# Zea mays Elongation factor Tu (LOC100273405)

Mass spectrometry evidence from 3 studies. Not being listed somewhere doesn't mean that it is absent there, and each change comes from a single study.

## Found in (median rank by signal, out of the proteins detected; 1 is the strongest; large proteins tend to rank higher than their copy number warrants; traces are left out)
root; #410 of 1000 (3 studies, 280 to 540)
leaf; #620 of 1400 (2 studies, 460 to 780)

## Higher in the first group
leaves of popcorn maize seedlings of the osmotic-sensitive inbred line 1877-3 | PEG osmotic stress vs control in sensitive line | 2x (n=3)

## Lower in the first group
roots of popcorn inbred line L80 (low nitrogen use efficiency) at V6 stage | low nitrogen (10% N) vs high nitrogen (100% N) | 4.9x (n=3)